== Chlorocebus sabaeus PBX homeobox interacting protein 1 (PBXIP1) [A0A0D9S5C8] ==

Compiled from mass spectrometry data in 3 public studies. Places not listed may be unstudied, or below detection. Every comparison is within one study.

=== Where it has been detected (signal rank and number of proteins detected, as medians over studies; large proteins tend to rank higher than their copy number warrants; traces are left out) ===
COS-7 cells	rank 1900 of 7900 (1 study)
Vero E6 cells	rank 3600 of 6100 (1 study)
Vero E6 cells (Chlorocebus sabaeus with Severe acute respiratory syndrome coronavirus 2)	rank 3500 of 5300 (2 studies, 2800 to 4200)

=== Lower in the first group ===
Vero E6 African green monkey kidney cells | SARS-CoV-2 infection (24 h) vs mock | 1.3x (n=3)